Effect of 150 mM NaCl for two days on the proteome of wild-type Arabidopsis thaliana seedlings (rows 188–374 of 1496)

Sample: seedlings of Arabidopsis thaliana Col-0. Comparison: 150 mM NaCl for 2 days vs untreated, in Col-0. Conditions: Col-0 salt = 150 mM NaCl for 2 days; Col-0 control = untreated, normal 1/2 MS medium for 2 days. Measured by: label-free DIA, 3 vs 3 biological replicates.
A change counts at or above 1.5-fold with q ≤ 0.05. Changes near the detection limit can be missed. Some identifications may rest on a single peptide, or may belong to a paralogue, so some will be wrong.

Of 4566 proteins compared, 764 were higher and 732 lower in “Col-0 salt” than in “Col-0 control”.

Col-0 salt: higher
gene name	protein id	protein	factor	replicates agreeing
RPL30B	Q8VZ19	Large ribosomal subunit protein eL30y	5.4x	3/3
NSP5	Q93XW5	Thiohydroximate-O-sulfate sulfur/sulfate-lyase (nitrile-forming) NSP5	5.4x	3/3
At2g43620	O22841	Endochitinase At2g43620	5.1x	3/3
AHB2	O24521	Anaerobic nitrite reductase AHB2	5.1x	3/3
RGP2	Q9LFW1	UDP-arabinopyranose mutase 2	5x	3/3
GSTF7	Q9SRY5	Glutathione S-transferase F7	5x	3/3
VTC4	Q9M8S8	Inositol-phosphate phosphatase	4.9x	3/3
At1g19130	AT1G19130	RmlC-like jelly roll fold protein	4.8x	3/3
ANN1	Q9SYT0	Annexin D1	4.8x	3/3
AOC2	Q9LS02	Allene oxide cyclase 2, chloroplastic	4.8x	3/3
AT3G28290.1	AT3G28290.1		4.7x	3/3
RAD52-2	Q9FIJ4	DNA repair RAD52-like protein 2, chloroplastic	4.6x	3/3
UBP14	Q8L6Y1	Ubiquitin carboxyl-terminal hydrolase 14	4.6x	3/3
At1g09040	AT1G09040	Arginine-glutamic acid dipeptide repeat protein	4.5x	3/3
FAMT	Q9FYC4	Farnesoic acid carboxyl-O-methyltransferase	4.5x	3/3
PRN2	Q9ZW82	Pirin-like protein 2	4.5x	3/3
ChlADR2	Q9SQR2	NADPH-dependent aldehyde reductase 2, chloroplastic	4.5x	3/3
RPL37AC	Q8RXU5	Large ribosomal subunit protein eL43y	4.5x	3/3
RABA1D	Q9SN35	Ras-related protein RABA1d	4.4x	3/3
RGGC	Q9LVT8	RGG repeats nuclear RNA binding protein C	4.4x	3/3
BCA3	Q9ZUC2	Beta carbonic anhydrase 3	4.3x	3/3
4CLL5	Q84P21	Peroxisomal OPC-8:0-CoA ligase 1	4.3x	3/3
PRXIID	O22711	Peroxiredoxin-2D	4.3x	3/3
ATJ15	Q9ZSY2	Chaperone protein dnaJ 15	4.3x	3/3
AT3G13200.1	AT3G13200.1		4.3x	3/3
UGT75C1	Q0WW21	UDP-glycosyltransferase 75C1	4.3x	3/3
AT2S1	P15457	2S seed storage protein 1	4.3x	3/3
AOC4	Q93ZC5	Allene oxide cyclase 4, chloroplastic	4.3x	3/3
MEFG1	Q9C641	Elongation factor G-1, mitochondrial	4.2x	3/3
PAP18	Q9LJU7	Purple acid phosphatase 18	4.2x	3/3
APT1	P31166	Adenine phosphoribosyltransferase 1, chloroplastic	4.2x	3/3
TSB1	P14671	Tryptophan synthase beta chain 1, chloroplastic	4.2x	3/3
CPN10	P34893	10 kDa chaperonin, mitochondrial	4.2x	3/3
HEL	P43082	Hevein-like preproprotein	4.2x	3/3
PHL8	F4I274	Myb family transcription factor PHL8	4.1x	3/3
AT1G17210.1	AT1G17210.1		4.1x	3/3
LOX2	P38418	Lipoxygenase 2, chloroplastic	4.1x	3/3
RD22	Q08298	BURP domain protein RD22	4.1x	3/3
At2g15900	AT2G15900	Sorting nexin-13	4.1x	3/3
AT5G05480.1	AT5G05480.1		4.1x	3/3
NDB2	Q94BV7	External alternative NAD(P)H-ubiquinone oxidoreductase B2, mitochondrial	4x	3/3
PER30	Q9LSY7	Peroxidase 30	4x	3/3
CYP71B2	O65788	Cytochrome P450 71B2	3.9x	3/3
DSK2A	Q9SII9	Ubiquitin domain-containing protein DSK2a	3.9x	3/3
ANN2	Q9XEE2	Annexin D2	3.9x	3/3
At2g26780	AT2G26780	ARM repeat superfamily protein	3.9x	3/3
RTNLB1	Q9SUR3	Reticulon-like protein B1	3.9x	3/3
EXPA11	Q9LNU3	Expansin-A11	3.9x	3/3
RABE1E	Q9SF91	Ras-related protein RABE1e	3.9x	3/3
DSP4	Q9FEB5	Phosphoglucan phosphatase DSP4, chloroplastic	3.8x	3/3
At5g13720	AT5G13720	Uncharacterized protein At5g13720	3.8x	3/3
KPNB1	Q9FJD4	Importin subunit beta-1	3.8x	3/3
At4g29690	AT4G29690	At4g29690	3.8x	3/3
SPDSYN2	O48661	Spermidine synthase 2	3.8x	3/3
At5g64130	AT5G64130	(thale cress) hypothetical protein	3.8x	3/3
LTP2	Q9S7I3	Non-specific lipid-transfer protein 2	3.7x	3/3
At4g01700	AT4G01700	Glycoside hydrolase family 19 catalytic domain-containing protein	3.7x	3/3
At1g60730	Q9ASZ9	Probable aldo-keto reductase 5	3.7x	3/3
DCI1	Q9FHR8	Delta(3,5)-Delta(2,4)-dienoyl-CoA isomerase, peroxisomal	3.7x	3/3
ADH1	P06525	Alcohol dehydrogenase class-P	3.7x	3/3
KTI4	Q8RXD5	Kunitz trypsin inhibitor 4	3.7x	3/3
At4g23680	AT4G23680	Bet v I/Major latex protein domain-containing protein	3.6x	3/3
GDPD5	Q9C907	Glycerophosphodiester phosphodiesterase GDPD5	3.6x	3/3
XTH17	O80803	Probable xyloglucan endotransglucosylase/hydrolase protein 17	3.6x	3/3
SYCO	F4IPY2	Cysteine--tRNA ligase, chloroplastic/mitochondrial	3.5x	3/3
At1g75280	P52577	Isoflavone reductase homolog P3	3.5x	3/3
At1g28600	Q94F40	GDSL esterase/lipase At1g28600	3.5x	3/3
GTS1	Q944S2	WD repeat-containing protein GTS1	3.5x	3/3
At4g11160	AT4G11160	Translation initiation factor IF-2, mitochondrial	3.5x	3/3

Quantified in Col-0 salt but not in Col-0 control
symbol	accession	protein name	replicates detected
EXPA10	Q9LDR9	Expansin-A10	3/3
AVT6A	Q9LI61	Amino acid transporter AVT6A	3/3
CRK22	Q6NQ87	Cysteine-rich receptor-like protein kinase 22	3/3
JOX2	Q9FFF6	Jasmonate-induced oxygenase 2	3/3
At3g08860	Q9SR86	Alanine--glyoxylate aminotransferase 2 homolog 3, mitochondrial	3/3
At5g43450	Q9LSW6	1-aminocyclopropane-1-carboxylate oxidase homolog 10	3/3
GSTF12	Q9FE46	Glutathione S-transferase F12	3/3
PER7	Q9SY33	Peroxidase 7	3/3
PME41	Q8RXK7	Probable pectinesterase/pectinesterase inhibitor 41	3/3
At1g09870	AT1G09870	Multiple inositol polyphosphate phosphatase 1	3/3
At4g34950	AT4G34950	Uncharacterized protein	3/3
PFK2	Q9FIK0	ATP-dependent 6-phosphofructokinase 2	3/3
At1g19370	AT1G19370	F18O14.9	3/3
CYCT1-4	Q8GYM6	Cyclin-T1-4	3/3
At5g48370	AT5G48370	HotDog ACOT-type domain-containing protein	3/3
VAMP714	Q9FMR5	Vesicle-associated membrane protein 714	3/3
PUMP2	Q9ZWG1	Mitochondrial uncoupling protein 2	3/3
At1g23120	AT1G23120	Polyketide cyclase/dehydrase and lipid transport superfamily protein	3/3
At5g49930	AT5G49930	Uncharacterized protein At5g49930	3/3
At1g60620	AT1G60620	DNA-directed RNA polymerases I and III subunit RPAC1	3/3
AXR4	Q9FZ33	Protein AUXIN RESPONSE 4	3/3
At5g15870	AT5G15870	glucan endo-1,3-beta-D-glucosidase	3/3
At1g80720	AT1G80720	At1g80720	3/3
TFCC	Q9SMR2	Tubulin-folding cofactor C	3/3
At4g04180	AT4G04180	P-loop containing nucleoside triphosphate hydrolases superfamily protein	3/3
NAS4	Q9C7X5	Probable nicotianamine synthase 4	3/3
PAP14	Q84LR6	Probable inactive purple acid phosphatase 14	3/3
CML21	Q52K82	Probable calcium-binding protein CML21	3/3
FPA	Q8LPQ9	Flowering time control protein FPA	3/3
TOZ	Q9LFE2	Protein TORMOZ EMBRYO DEFECTIVE	3/3
VPS18	F4IDS7	Vacuolar sorting protein 18	3/3
SFP1	Q94CI7	Sugar transporter ERD6-like 17	3/3
QSOX1	Q8W4J3	Sulfhydryl oxidase 1	3/3
PAO3	Q9LYT1	Polyamine oxidase 3	3/3
PPC6-1	Q9M8R7	Probable protein phosphatase 2C 33	3/3
CHI	O24603	Endochitinase CHI	3/3
ATJ13	Q39079	Chaperone protein dnaJ 13	3/3
At5g67490	AT5G67490	Succinate dehydrogenase assembly factor 4, mitochondrial	3/3
PCFS4	Q0WPF2	Polyadenylation and cleavage factor homolog 4	3/3
AT1G24560.1	AT1G24560.1		3/3
At3g01380	AT3G01380	GPI ethanolamine phosphate transferase 1	3/3
LSG1-1	Q9SHS8	GTPase LSG1-1	3/3
UGT89A2	Q9LZD8	UDP-glycosyltransferase 89A2	3/3
AT3G07060.1	AT3G07060.1		3/3
AT1G77420.1	AT1G77420.1		3/3
AAE18	Q84P17	Probable acyl-activating enzyme 18, peroxisomal	3/3
MRL7L	Q9SKB6	Thioredoxin-like fold domain-containing protein MRL7L, chloroplastic	3/3
At1g69030	AT1G69030	BSD domain-containing protein	3/3
VOZ1	Q9SGQ0	Transcription factor VOZ1	3/3

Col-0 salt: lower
symbol	accession	protein name	factor	replicates agreeing
ENODL14	Q9SK27	Early nodulin-like protein 14	4.4x	3/3
RPS25B	Q9SIK2	Small ribosomal subunit protein eS25y	4.4x	3/3
PHOS34	Q8L4N1	Universal stress protein PHOS34	4.4x	3/3
RPL10	Q9FY50	Large ribosomal subunit protein uL10c	4.4x	3/3
PSBQ2	Q41932	Oxygen-evolving enhancer protein 3-2, chloroplastic	4.4x	3/3
At1g33811	Q8L5Z1	GDSL esterase/lipase At1g33811	4.4x	3/3
VIPP1	O80796	Membrane-associated protein VIPP1, chloroplastic	4.3x	3/3
SOQ1	Q8VZ10	Protein SUPPRESSOR OF QUENCHING 1, chloroplastic	4.3x	3/3
PIFI	Q9LVZ5	Protein POST-ILLUMINATION CHLOROPHYLL FLUORESCENCE INCREASE, chloroplastic	4.3x	3/3
rpl2-A	P56791	Large ribosomal subunit protein uL2cz/uL2cy	4.3x	3/3
AT5G22340.1	AT5G22340.1		4.3x	2/2
RPL7C	P60039	Large ribosomal subunit protein uL30x	4.3x	3/3
FAD6	P46312	Omega-6 fatty acid desaturase, chloroplastic	4.3x	3/3
FBA5	O65581	Fructose-bisphosphate aldolase 5, cytosolic	4.3x	3/3
RPL13	Q9SYL9	Large ribosomal subunit protein uL13c	4.2x	3/3
CHLD	Q9SJE1	Magnesium-chelatase subunit ChlD, chloroplastic	4.2x	3/3
RPS16-1	O65686	Small ribosomal subunit protein bS16cy	4.2x	3/3
LHCB4.3	Q9S7W1	Chlorophyll a-b binding protein CP29.3, chloroplastic	4.2x	3/3
FKBP17-1	O81864	Peptidyl-prolyl cis-trans isomerase FKBP17-1, chloroplastic	4.1x	2/2
TIC56	Q7Y1W1	Protein TIC 56, chloroplastic	4.1x	3/3
RPS18A	P34788	Small ribosomal subunit protein uS13z/uS13y/uS13x	4x	3/3
RPL13B	P41127	Large ribosomal subunit protein eL13z	4x	3/3
RPL5	O04603	Large ribosomal subunit protein uL5c	4x	3/3
At3g59020	F4J738	Importin beta-like SAD2 homolog	3.9x	2/2
PVA43	Q8LPQ7	Vesicle-associated protein 4-3	3.9x	3/3
At5g47190	Q8RXX5	Large ribosomal subunit protein bL19cy	3.9x	3/3
At2g35450	AT2G35450	Uncharacterized protein At2g35450	3.9x	2/2
At2g44920	O22160	Thylakoid lumenal 15 kDa protein 1, chloroplastic	3.9x	3/3
EXPA6	Q38865	Expansin-A6	3.9x	3/3
EMB2750	Q9SQU6	Pentatricopeptide repeat-containing protein At3g06430, chloroplastic	3.8x	2/2
GNAT7	Q94AC8	GCN5-related N-acetyltransferase 7, chloroplastic	3.8x	2/2
RPL13D	Q9FF90	Large ribosomal subunit protein eL13x	3.8x	3/3
SOT11	Q8RV79	Cytosolic sulfotransferase 11	3.8x	3/3
petA	P56771	Cytochrome f	3.8x	3/3
B'DELTA	Q9ZQY6	Serine/threonine protein phosphatase 2A 55 kDa regulatory subunit B' delta isoform	3.8x	2/2
PAP8	Q941D3	Probable plastid-lipid-associated protein 8, chloroplastic	3.8x	3/3
RPL32B	Q9FHG2	Large ribosomal subunit protein eL32y	3.8x	3/3
rps4	P56799	Small ribosomal subunit protein uS4c	3.7x	3/3
At5g03900	Q8GW20	Uncharacterized protein At5g03900, chloroplastic	3.7x	3/3
FLA1	Q9FM65	Fasciclin-like arabinogalactan protein 1	3.7x	3/3
TCP21	Q9FTA2	Transcription factor TCP21	3.7x	3/3
At3g53980	AT3G53980	(thale cress) hypothetical protein	3.7x	2/2
RPL1	Q9LY66	Large ribosomal subunit protein uL1c	3.7x	3/3
FER3	Q9LYN2	Ferritin-3, chloroplastic	3.7x	3/3
FKBP16-3	O22870	Peptidyl-prolyl cis-trans isomerase FKBP16-3, chloroplastic	3.6x	3/3
At4g01037	A0MFS5	Protein WHAT'S THIS FACTOR 1 homolog, chloroplastic	3.6x	3/3
RPT2	Q682S0	Root phototropism protein 2	3.5x	3/3
SRK2A	P43291	Serine/threonine-protein kinase SRK2A	3.5x	2/2
LCAT1	Q9FZI8	Lecithin-cholesterol acyltransferase-like 1	3.5x	2/2
RPL4	O50061	Large ribosomal subunit protein uL4c	3.5x	3/3
RPL11	Q9MAP3	Large ribosomal subunit protein uL11c	3.5x	3/3
AT5G08050.1	AT5G08050.1		3.4x	3/3
PSAN	P49107	Photosystem I reaction center subunit N, chloroplastic	3.4x	3/3
At1g73620	AT1G73620	Pathogenesis-related thaumatin superfamily protein	3.4x	3/3
PNSL4	Q9SCY3	Photosynthetic NDH subunit of lumenal location 4, chloroplastic	3.4x	3/3
KEA3	Q9M0Z3	K(+) efflux antiporter 3, chloroplastic	3.4x	3/3
HCF101	Q6STH5	Fe-S cluster assembly factor HCF101, chloroplastic	3.4x	3/3
At5g14910	AT5G14910	AT5g14910/F2G14_30	3.4x	3/3
PER27	Q43735	Peroxidase 27	3.3x	3/3
SCY1	Q38885	Preprotein translocase subunit SCY1, chloroplastic	3.3x	2/2
At3g47070	AT3G47070	Uncharacterized protein At3g47070	3.3x	3/3
At5g07900	AT5G07900	(thale cress) hypothetical protein	3.3x	2/2
At3g51580	AT3G51580	(thale cress) hypothetical protein	3.3x	3/3
At1g48610	Q94AD1	Putative DNA-binding protein At1g48610	3.3x	3/3
CP31A	Q04836	31 kDa ribonucleoprotein, chloroplastic	3.3x	3/3
RKL1	Q9LP77	Probable inactive receptor kinase At1g48480	3.3x	2/2
At3g11560	AT3G11560	Uncharacterized protein At3g11560	3.3x	3/3
FER4	Q9S756	Ferritin-4, chloroplastic	3.3x	3/3
At4g26860	AT4G26860	Pyridoxal phosphate homeostasis protein	3.3x	3/3